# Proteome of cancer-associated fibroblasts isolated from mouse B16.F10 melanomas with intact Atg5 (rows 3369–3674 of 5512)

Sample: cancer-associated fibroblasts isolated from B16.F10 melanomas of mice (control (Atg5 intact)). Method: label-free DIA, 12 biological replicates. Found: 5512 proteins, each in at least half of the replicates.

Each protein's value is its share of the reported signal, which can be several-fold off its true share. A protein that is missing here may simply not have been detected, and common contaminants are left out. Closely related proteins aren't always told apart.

Gene,Accession,Protein name,Share (ppm)
Pde12,Q3TIU4,"2',5'-phosphodiesterase 12",25
Riok3,Q9DBU3,Serine/threonine-protein kinase RIO3,25
Ogdhl,E9Q7L0,oxoglutarate dehydrogenase (succinyl-transferring),25
Sh2b1,Q91ZM2,SH2B adapter protein 1,25
Cpped1,Q8BFS6,Serine/threonine-protein phosphatase CPPED1,25
Rabggta,Q9JHK4,Geranylgeranyl transferase type-2 subunit alpha,25
Ctr9,Q62018,RNA polymerase-associated protein CTR9 homolog,25
Snap47,Q8R570,Synaptosomal-associated protein 47,24
Itgb3,O54890,Integrin beta-3,24
Kifc1,Q9QWT9,Kinesin-like protein KIFC1,24
Pfn3,Q9DAD6,Profilin-3,24
Urod,P70697,Uroporphyrinogen decarboxylase,24
Yap1,P46938,Transcriptional coactivator YAP1,24
Wdr75,Q3U821,WD repeat-containing protein 75,24
Nrbp1,Q99J45,Nuclear receptor-binding protein,24
Selenoh,Q3UQA7,Selenoprotein H,24
Rab3a,P63011,Ras-related protein Rab-3A,24
Rnaseh2b,Q80ZV0,Ribonuclease H2 subunit B,24
Ogg1,O08760,N-glycosylase/DNA lyase,24
Dennd6a,Q8BH65,Protein DENND6A,24
Cnot10,Q8BH15,CCR4-NOT transcription complex subunit 10,24
Capns1,O88456,Calpain small subunit 1,24
Mphosph10,Q810V0,U3 small nucleolar ribonucleoprotein protein MPP10,24
Ppp2r5b,Q6PD28,Serine/threonine-protein phosphatase 2A 56 kDa regulatory subunit beta isoform,24
Rnf7,Q9WTZ1,RING-box protein 2,24
Mpc1,P63030,Mitochondrial pyruvate carrier 1,24
Hsdl1,Q8BTX9,Inactive hydroxysteroid dehydrogenase-like protein 1,24
Erlec1,Q8VEH8,Endoplasmic reticulum lectin 1,24
RTRAF,Q9CQE8,"RNA transcription, translation and transport factor protein",24
Ears2,Q9CXJ1,"Nondiscriminating glutamyl-tRNA synthetase EARS2, mitochondrial",24
Usp47,Q8BY87,Ubiquitin carboxyl-terminal hydrolase 47,24
Pnpo,Q91XF0,Pyridoxine-5'-phosphate oxidase,24
Tdrd3,Q91W18,Tudor domain-containing protein 3,24
Ndufs3,Q9DCT2,"NADH dehydrogenase [ubiquinone] iron-sulfur protein 3, mitochondrial",24
Osbpl8,B9EJ86,Oxysterol-binding protein-related protein 8,24
Eif2b2,Q99LD9,Translation initiation factor eIF2B subunit beta,24
Ccdc86,Q9JJ89,Coiled-coil domain-containing protein 86,24
Htatsf1,Q8BGC0,17S U2 SnRNP complex component HTATSF1,24
Bud13,Q8R149,BUD13 homolog,24
Adhfe1,Q8R0N6,"Hydroxyacid-oxoacid transhydrogenase, mitochondrial",24
Exosc5,Q9CRA8,Exosome complex component RRP46,24
Tp53bp1,P70399,TP53-binding protein 1,24
Rprd2,Q6NXI6,Regulation of nuclear pre-mRNA domain-containing protein 2,24
Tpx2,A2APB8,Targeting protein for Xklp2,24
Reep3,Q99KK1,Receptor expression-enhancing protein 3,24
Slc11a2,P49282,Natural resistance-associated macrophage protein 2,24
Otud7b,B2RUR8,OTU domain-containing protein 7B,24
Heatr3,Q8BQM4,HEAT repeat-containing protein 3,24
Tbc1d17,Q8BYH7,TBC1 domain family member 17,24
Clcc1,Q99LI2,Chloride channel CLIC-like protein 1,24
Tubgcp6,G5E8P0,Gamma-tubulin complex component 6,24
Rbm42,Q91V81,RNA-binding protein 42,24
Ggct,Q9D7X8,Gamma-glutamylcyclotransferase,24
Gtf2e1,Q9D0D5,General transcription factor IIE subunit 1,24
Ubr5,Q80TP3,E3 ubiquitin-protein ligase UBR5,24
Nudt19,P11930,Acyl-coenzyme A diphosphatase NUDT19,24
Tvp23b,Q9D8T4,Golgi apparatus membrane protein TVP23 homolog B,24
Nosip,Q9D6T0,Nitric oxide synthase-interacting protein,24
Abcd1,P48410,ATP-binding cassette sub-family D member 1,24
Foxk1,P42128,Forkhead box protein K1,24
Sars2,Q9JJL8,"Serine--tRNA ligase, mitochondrial",24
Abhd16a,Q9Z1Q2,Phosphatidylserine lipase ABHD16A,24
Med1,Q925J9,Mediator of RNA polymerase II transcription subunit 1,24
Cbx4,O55187,E3 SUMO-protein ligase CBX4,24
Nelfcd,Q922L6,Negative elongation factor D,24
Trmt10a,Q8C1Z8,tRNA methyltransferase 10 homolog A,24
Exoc2,Q9D4H1,Exocyst complex component 2,24
Abcb10,Q9JI39,"ATP-binding cassette sub-family B member 10, mitochondrial",24
Cdc27,A2A6Q5,Cell division cycle protein 27 homolog,24
Ttc1,Q91Z38,Tetratricopeptide repeat protein 1,24
Jagn1,Q5XKN4,Protein jagunal homolog 1,24
Acsbg1,Q99PU5,Long-chain-fatty-acid--CoA ligase ACSBG1,24
Ppp1r18,Q8BQ30,Phostensin,24
Cdc16,Q8R349,Cell division cycle protein 16 homolog,24
Ablim1,Q8K4G5,Actin-binding LIM protein 1,24
Phldb1,Q6PDH0,Pleckstrin homology-like domain family B member 1,23
Trappc4,Q9ES56,Trafficking protein particle complex subunit 4,23
Arhgap30,Q640N3,Rho GTPase-activating protein 30,23
Nsun5,Q8K4F6,28S rRNA (cytosine-C(5))-methyltransferase,23
Edc3,Q8K2D3,Enhancer of mRNA-decapping protein 3,23
Pvr,Q8K094,Poliovirus receptor,23
ENSEMBL:ENSBTAP00000006074,ENSEMBL:ENSBTAP00000006074,,23
Ube4b,Q9ES00,Ubiquitin conjugation factor E4 B,23
Ctps2,P70303,CTP synthase 2,23
Zdhhc5,Q8VDZ4,Palmitoyltransferase ZDHHC5,23
Lypla1,P97823,Acyl-protein thioesterase 1,23
Vps16,Q920Q4,Vacuolar protein sorting-associated protein 16 homolog,23
Ints14,Q8R3P6,Integrator complex subunit 14,23
Mapre3,Q6PER3,Microtubule-associated protein RP/EB family member 3,23
Parl,Q5XJY4,"Presenilin-associated rhomboid-like protein, mitochondrial",23
Dnah7b,L7N1Y0,"Dynein, axonemal, heavy chain 7B",23
Osbpl2,Q8BX94,Oxysterol-binding protein-related protein 2,23
Apoe,P08226,Apolipoprotein E,23
Lcmt1,A0A0U1RNF2,Leucine carboxyl methyltransferase 1,23
Mapk7,Q9WVS8,Mitogen-activated protein kinase 7,23
Rif1,Q6PR54,Telomere-associated protein RIF1,23
Commd5,Q8R395,COMM domain-containing protein 5,23
Pex11b,Q9Z210,Peroxisomal membrane protein 11B,23
Hmgcl,P38060,"Hydroxymethylglutaryl-CoA lyase, mitochondrial",23
Rbm5,Q91YE7,RNA-binding protein 5,23
Tbc1d1,Q60949,TBC1 domain family member 1,23
Hccs,P53702,Holocytochrome c-type synthase,23
Xylb,Q3TNA1,Xylulose kinase,23
Tbpl1,P62340,TATA box-binding protein-like 1,23
Wdr7,Q920I9,WD repeat-containing protein 7,23
Stk10,O55098,Serine/threonine-protein kinase 10,23
Ahsa2,Q8N9S3,Activator of 90 kDa heat shock protein ATPase homolog 2,23
Lyst,P97412,Lysosomal-trafficking regulator,23
Rmnd1,Q8CI78,Required for meiotic nuclear division protein 1 homolog,23
Rap1gds1,E9Q912,Rap1 GTPase-GDP dissociation stimulator 1,23
Spg7,Q3ULF4,Mitochondrial inner membrane m-AAA protease component paraplegin,23
Tubb2a/Tubb2b,Q7TMM9,Tubulin beta-2A chain,23
Snip1,Q8BIZ6,Smad nuclear-interacting protein 1,23
Tfb1m,Q8JZM0,"Dimethyladenosine transferase 1, mitochondrial",23
Cant1,Q8VCF1,Soluble calcium-activated nucleotidase 1,23
Ppih,Q9D868,Peptidyl-prolyl cis-trans isomerase H,23
Psme3,P61290,Proteasome activator complex subunit 3,23
Braf,P28028,Serine/threonine-protein kinase B-raf,23
Aox1,O54754,Aldehyde oxidase 1,23
Exosc9,Q9JHI7,Exosome complex component RRP45,23
Ist1,Q9CX00,IST1 homolog,23
Psen2,Q61144,Presenilin-2,23
Zfyve21,Q8VCM3,Zinc finger FYVE domain-containing protein 21,23
Chd2,E9PZM4,Chromodomain-helicase-DNA-binding protein 2,23
Surf6,P70279,Surfeit locus protein 6,23
Mtco2,P00405,Cytochrome c oxidase subunit 2,23
Edil3,O35474,EGF-like repeat and discoidin I-like domain-containing protein 3,23
Rab12,P35283,Ras-related protein Rab-12,23
Dcaf7,P61963,DDB1- and CUL4-associated factor 7,23
Trir,Q9D735,Telomerase RNA component interacting RNase,23
Utp11,Q9CZJ1,Probable U3 small nucleolar RNA-associated protein 11,23
Tefm,Q5SSK3,"Transcription elongation factor, mitochondrial",23
Smim26,Q3V460,"Gene model 561, (NCBI)",23
Get4,Q9D1H7,Golgi to ER traffic protein 4 homolog,23
Arl6,O88848,ADP-ribosylation factor-like protein 6,23
Csnk1d/Csnk1e,Q9DC28,Casein kinase I isoform delta,23
Cog3,Q8CI04,Conserved oligomeric Golgi complex subunit 3,23
Golga3,P55937,Golgin subfamily A member 3,23
Nufip1,Q9QXX8,FMR1-interacting protein NUFIP1,23
Grk2,Q99MK8,Beta-adrenergic receptor kinase 1,23
Sgip1,Q8VD37,SH3-containing GRB2-like protein 3-interacting protein 1,23
Pea15,Q62048,Astrocytic phosphoprotein PEA-15,23
Gtse1,Q8R080,G2 and S phase-expressed protein 1,23
Igf2bp1,O88477,Insulin-like growth factor 2 mRNA-binding protein 1,23
Homer3,Q99JP6,Homer protein homolog 3,23
Rnf114,Q9ET26,E3 ubiquitin-protein ligase RNF114,23
Pgls,Q9CQ60,6-phosphogluconolactonase,23
Abcb8,Q9CXJ4,Mitochondrial potassium channel ATP-binding subunit,23
Impdh1,P50096,Inosine-5'-monophosphate dehydrogenase 1,23
Nkap,Q9D0F4,NF-kappa-B-activating protein,23
Fkbp8,O35465,Peptidyl-prolyl cis-trans isomerase FKBP8,23
Yipf5,Q9EQQ2,Protein YIPF5,23
Carnmt1,Q80UY1,Carnosine N-methyltransferase,22
Sra1,Q80VJ2,Steroid receptor RNA activator 1,22
Ndufa11,Q9D8B4,NADH dehydrogenase [ubiquinone] 1 alpha subcomplex subunit 11,22
Anapc4,Q91W96,Anaphase-promoting complex subunit 4,22
Mapk14,P47811,Mitogen-activated protein kinase 14,22
Itsn1,Q9Z0R4,Intersectin-1,22
Herc4,Q6PAV2,Probable E3 ubiquitin-protein ligase HERC4,22
Ei24,Q61070,Etoposide-induced protein 2.4,22
Shroom2,A2ALU4,Protein Shroom2,22
Vill,Q91YD6,Villin-like protein,22
Dnajc1,Q61712,DnaJ homolog subfamily C member 1,22
Iqgap2,Q3UQ44,Ras GTPase-activating-like protein IQGAP2,22
Rbm7,Q9CQT2,RNA-binding protein 7,22
Trappc6b,Q9D289,Trafficking protein particle complex subunit 6B,22
Snx8,Q8CFD4,Sorting nexin-8,22
Parn,Q8VDG3,Poly(A)-specific ribonuclease PARN,22
Eif2ak4,Q9QZ05,eIF-2-alpha kinase GCN2,22
Nepro,Q8R2U2,Nucleolus and neural progenitor protein,22
Naa30,Q8CES0,N-alpha-acetyltransferase 30,22
Higd1a,Q9JLR9,"HIG1 domain family member 1A, mitochondrial",22
Dip2c,E9PWR4,Disco-interacting protein 2 homolog C,22
Arap1,Q4LDD4,"Arf-GAP with Rho-GAP domain, ANK repeat and PH domain-containing protein 1",22
Gnb4,P29387,Guanine nucleotide-binding protein subunit beta-4,22
Trpv2,Q9WTR1,Transient receptor potential cation channel subfamily V member 2,22
Apob,E9Q414,Apolipoprotein B-100,22
Acad10,Q8K370,Acyl-CoA dehydrogenase family member 10,22
Dhtkd1,A2ATU0,2-oxoadipate dehydrogenase complex component E1,22
Nbas,E9Q411,Neuroblastoma-amplified sequence,22
Gatb,Q99JT1,"Glutamyl-tRNA(Gln) amidotransferase subunit B, mitochondrial",22
Pts,Q9R1Z7,6-pyruvoyl tetrahydrobiopterin synthase,22
Marchf5,Q3KNM2,E3 ubiquitin-protein ligase MARCHF5,22
Nle1,Q8VEJ4,Notchless protein homolog 1,22
Gnao1,P18872,Guanine nucleotide-binding protein G(o) subunit alpha,22
Abca9,Q8K449,ATP-binding cassette sub-family A member 9,22
Pdcd6,P12815,Programmed cell death protein 6,22
Scaf4,Q7TSH6,SR-related and CTD-associated factor 4,22
Hells,Q60848,Lymphocyte-specific helicase,22
Cog5,Q8C0L8,Conserved oligomeric Golgi complex subunit 5,22
Tmem87b,Q8BKU8,Transmembrane protein 87B,22
Pdxp,P60487,Chronophin,22
Fam136a,Q9CR98,Protein FAM136A,22
Nup54,Q8BTS4,Nuclear pore complex protein Nup54,22
Fbxo6,Q9QZN4,F-box only protein 6,22
Rprd1b,Q9CSU0,Regulation of nuclear pre-mRNA domain-containing protein 1B,22
Mtmr3,Q8K296,"Phosphatidylinositol-3,5-bisphosphate 3-phosphatase MTMR3",22
Extl2,Q9ES89,Exostosin-like 2,22
Isg20l2,Q3U1G5,Interferon-stimulated 20 kDa exonuclease-like 2,22
Gm3402,K7N5P2,Predicted gene 3409,22
Ddhd2,Q80Y98,Triacylglycerol hydrolase DDHD2,22
Zc3h7b,F8VPP8,Zinc finger CCCH type-containing 7B,22
Tns3,Q5SSZ5,Tensin-3,22
Ddx41,Q91VN6,Probable ATP-dependent RNA helicase DDX41,22
Bag6,Q9Z1R2,Large proline-rich protein BAG6,22
ENSEMBL:ENSBTAP00000025008,ENSEMBL:ENSBTAP00000025008,,22
Tbl1x,Q9QXE7,F-box-like/WD repeat-containing protein TBL1X,22
Snapin,Q9Z266,SNARE-associated protein Snapin,22
Exoc8,Q6PGF7,Exocyst complex component 8,22
Septin6,Q9R1T4,Septin-6,22
Cr1l,Q64735,Complement component receptor 1-like protein,22
Timm29,Q8BGX2,Mitochondrial import inner membrane translocase subunit Tim29,22
Ccdc9,Q8VC31,Coiled-coil domain-containing protein 9,22
Cdc23,Q8BGZ4,Cell division cycle protein 23 homolog,22
Ppic,P30412,Peptidyl-prolyl cis-trans isomerase C,22
Celf2,Q9Z0H4,CUGBP Elav-like family member 2,22
Scaf1,Q5U4C3,"Splicing factor, arginine/serine-rich 19",22
Pop7,Q9DCH2,Ribonuclease P protein subunit p20,22
GOLGA7B/Golga7,Q9D428,Golgin subfamily A member 7B,22
Clcn5,Q9WVD4,H(+)/Cl(-) exchange transporter 5,22
Eef1akmt1,Q9CY45,EEF1A lysine methyltransferase 1,22
Psmg4,P0C7N9,Proteasome assembly chaperone 4,22
Tfcp2,Q9ERA0,Alpha-globin transcription factor CP2,22
P3h2,Q8CG71,Prolyl 3-hydroxylase 2,22
Bola1,Q9D8S9,BolA-like protein 1,22
Mrpl57,Q9CQF8,Large ribosomal subunit protein mL63,22
Zfyve1,Q810J8,Zinc finger FYVE domain-containing protein 1,22
Vamp2,P63044,Vesicle-associated membrane protein 2,22
Tmcc1,Q69ZZ6,Transmembrane and coiled-coil domains protein 1,21
Hdhd5,Q91WM2,Haloacid dehalogenase-like hydrolase domain-containing 5,21
Polr1g,Q76KJ5,DNA-directed RNA polymerase I subunit RPA34,21
Ndufa2,Q9CQ75,NADH dehydrogenase [ubiquinone] 1 alpha subcomplex subunit 2,21
Cnot3,Q8K0V4,CCR4-NOT transcription complex subunit 3,21
Rusf1,Q91W34,RUS family member 1,21
Vps53,Q8CCB4,Vacuolar protein sorting-associated protein 53 homolog,21
Vps28,Q9D1C8,Vacuolar protein sorting-associated protein 28 homolog,21
Irak4,Q8R4K2,Interleukin-1 receptor-associated kinase 4,21
Pofut2,Q8VHI3,GDP-fucose protein O-fucosyltransferase 2,21
Fnta,Q61239,Protein farnesyltransferase/geranylgeranyltransferase type-1 subunit alpha,21
Vamp4,O70480,Vesicle-associated membrane protein 4,21
Plgrkt,Q9D3P8,Plasminogen receptor (KT),21
Gpatch4,Q3TFK5,G patch domain-containing protein 4,21
Specc1l,Q2KN98,Cytospin-A,21
Mtpap,Q9D0D3,"Poly(A) RNA polymerase, mitochondrial",21
Mtpn,P62774,Myotrophin,21
Mrpl48,Q8JZS9,Large ribosomal subunit protein mL48,21
Ubxn1,Q922Y1,UBX domain-containing protein 1,21
Washc3,Q9CR27,WASH complex subunit 3,21
Hax1,O35387,HCLS1-associated protein X-1,21
Tssc4,Q9JHE7,U5 small nuclear ribonucleoprotein TSSC4,21
Arid1a,A2BH40,AT-rich interactive domain-containing protein 1A,21
Smpd4,Q6ZPR5,Sphingomyelin phosphodiesterase 4,21
Dmac1,Q9CQ00,Distal membrane-arm assembly complex protein 1,21
Wdr13,Q91V09,WD repeat-containing protein 13,21
Serf2,P84102,Small EDRK-rich factor 2,21
Cdkn1a,P39689,Cyclin-dependent kinase inhibitor 1,21
Fkbp15,Q6P9Q6,FK506-binding protein 15,21
Orc3,Q9JK30,Origin recognition complex subunit 3,21
Mlh1,Q9JK91,DNA mismatch repair protein Mlh1,21
Rnf181,Q9CY62,E3 ubiquitin-protein ligase RNF181,21
Slc35f6,Q8VE96,Solute carrier family 35 member F6,21
Mlst8,Q9DCJ1,Target of rapamycin complex subunit LST8,21
Zswim8,Q3UHH1,Zinc finger SWIM domain-containing protein 8,21
Helz2,E9QAM5,3'-5' exoribonuclease HELZ2,21
Xpo7,Q9EPK7,Exportin-7,21
Mrps10,Q80ZK0,Small ribosomal subunit protein uS10m,21
Slc27a6,E9Q9W4,Long-chain fatty acid transport protein 6,21
Ppox,P51175,Protoporphyrinogen oxidase,21
Ndufv2,Q9D6J6,"NADH dehydrogenase [ubiquinone] flavoprotein 2, mitochondrial",21
Smarcd1,Q61466,SWI/SNF-related matrix-associated actin-dependent regulator of chromatin subfamily D member 1,21
Mbd2,Q9Z2E1,Methyl-CpG-binding domain protein 2,21
Zeb2,Q9R0G7,Zinc finger E-box-binding homeobox 2,21
Mettl16,Q9CQG2,RNA N(6)-adenosine-methyltransferase METTL16,21
Pex3,Q9QXY9,Peroxisomal biogenesis factor 3,21
Pla2g6,P97819,85/88 kDa calcium-independent phospholipase A2,21
Ptgds,O09114,Prostaglandin-H2 D-isomerase,21
Erbin,Q80TH2,Erbin,21
Atp9b,P98195,Probable phospholipid-transporting ATPase IIB,21
Mmab,Q9D273,Corrinoid adenosyltransferase MMAB,21
Impact,O55091,Protein IMPACT,21
Thg1l,Q9CY52,Probable tRNA(His) guanylyltransferase,21
Psme1,P97371,Proteasome activator complex subunit 1,21
Ctdspl2,Q8BG15,CTD small phosphatase-like protein 2,21
Ypel5,P62700,Protein yippee-like 5,21
Smg1,Q8BKX6,Serine/threonine-protein kinase SMG1,21
Prrc2b,Q7TPM1,Protein PRRC2B,21
Plcb4,Q91UZ1,"1-phosphatidylinositol 4,5-bisphosphate phosphodiesterase",21
Pik3c3,Q6PF93,Phosphatidylinositol 3-kinase catalytic subunit type 3,21
Noa1,Q9JJG9,Nitric oxide-associated protein 1,21
Dctn5,Q9QZB9,Dynactin subunit 5,21
Ift140,E9PY46,Intraflagellar transport protein 140 homolog,21
Ankrd13d,Q6PD24,Ankyrin repeat domain-containing protein 13D,21
Nbr1,P97432,Next to BRCA1 gene 1 protein,21
Trip13,Q3UA06,Pachytene checkpoint protein 2 homolog,21
Stxbp1,O08599,Syntaxin-binding protein 1,21
Cdk9,Q99J95,Cyclin-dependent kinase 9,21
Tha1,Q6XPS7,L-threonine aldolase,21
Crnkl1,P63154,Crooked neck-like protein 1,21
Hacl1,Q9QXE0,2-hydroxyacyl-CoA lyase 1,21
Ube2b,P63147,Ubiquitin-conjugating enzyme E2 B,21
Scn7a,B1AYL1,Sodium channel protein type 7 subunit alpha,21
Srsf11,E9Q6E5,Serine and arginine-rich-splicing factor 11,21
Mgat4a,Q812G0,"Alpha-1,3-mannosyl-glycoprotein 4-beta-N-acetylglucosaminyltransferase A",20
Papss2,O88428,Bifunctional 3'-phosphoadenosine 5'-phosphosulfate synthase 2,20
Lonp2,Q9DBN5,"Lon protease homolog 2, peroxisomal",20
Tax1bp1,Q3UKC1,Tax1-binding protein 1 homolog,20